Escherichia coli BW25113 lacking the lipoprotein YbjP versus wild type, exponential phase

YbjP is an outer membrane lipoprotein of unknown function that binds the periplasmic surface of TolC, the outer membrane exit duct shared by several multidrug efflux pumps and secretion systems. A ybjP deletion was made in strain BW25113 by recombineering, and whole-cell proteomes of the mutant and the parent strain were compared after growth to exponential phase in Mueller Hinton broth.

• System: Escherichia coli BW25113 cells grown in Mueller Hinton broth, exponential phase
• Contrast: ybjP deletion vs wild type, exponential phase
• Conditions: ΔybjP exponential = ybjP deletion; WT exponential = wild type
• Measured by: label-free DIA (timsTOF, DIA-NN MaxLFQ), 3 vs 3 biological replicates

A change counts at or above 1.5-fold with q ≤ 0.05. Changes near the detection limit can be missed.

Of 2357 proteins tested, none was higher and 1 lower in “ΔybjP exponential” than in “WT exponential”.

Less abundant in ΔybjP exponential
gene	protein	fold_change	q
flu	Antigen 43	2.7-fold	0.001

Loss of YbjP leaves the proteome almost untouched at this growth stage; Antigen 43, an autotransporter adhesin, is lower in the deletion. Antigen 43 expression switches on and off by phase variation under Dam methylation and OxyR control, so differences between cultures could contribute to this change.